## Protein changes in human MCF-7 breast cancer cells after 6 h of alpelisib versus DMSO

Alpelisib is an inhibitor selective for the alpha isoform of class I phosphatidylinositol 3-kinase (PI3K). PI3K sits upstream of AKT and mTOR signalling, which drives growth and proliferation, and MCF-7 cells carry an activating PIK3CA mutation. The cells were exposed to alpelisib or DMSO vehicle for 6 hours, and total protein levels were measured in unheated lysates.

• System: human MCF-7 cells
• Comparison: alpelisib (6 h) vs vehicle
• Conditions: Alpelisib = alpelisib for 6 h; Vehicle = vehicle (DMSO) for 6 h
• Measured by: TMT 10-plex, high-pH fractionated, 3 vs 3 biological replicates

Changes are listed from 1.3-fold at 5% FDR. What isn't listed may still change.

Of 4343 proteins tested, none was higher and 5 lower in “Alpelisib” than in “Vehicle”.

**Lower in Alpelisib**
Symbol	Protein name	Fold change	Consistent replicates
CCND1	G1/S-specific cyclin-D1	1.6x	3/3
PCLAF	PCNA-associated factor	1.3x	3/3
UBE2C	Ubiquitin-conjugating enzyme E2 C	1.3x	3/3
RNF181	E3 ubiquitin-protein ligase RNF181	1.3x	3/3
MLPH	Melanophilin	1.3x	3/3

Cyclin D1 shows the largest decrease, which matches its known dependence on PI3K–AKT–mTOR signalling for translation and stability. The proliferation-linked proteins PCLAF and UBE2C fall more modestly. The changes are small and few after this short exposure.